Title: pknG – Serine/threonine-protein kinase PknG, Mycolicibacterium smegmatis

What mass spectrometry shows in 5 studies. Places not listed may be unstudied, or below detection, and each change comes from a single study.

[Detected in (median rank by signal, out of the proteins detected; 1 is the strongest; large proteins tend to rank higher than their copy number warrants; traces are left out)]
* cultured cells	rank 1200 of 3600 (5 studies, 870 to 2300)

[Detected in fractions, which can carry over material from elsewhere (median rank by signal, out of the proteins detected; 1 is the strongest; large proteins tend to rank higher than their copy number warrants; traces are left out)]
* cultured cells, ribosomes	rank 340 of 3100 (1 study)

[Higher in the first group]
* heat shock 45 °C for 3 h vs 37 °C, wild type — Mycolicibacterium smegmatis MC2 155 cultures grown in 7H9 medium — 2x (n=3)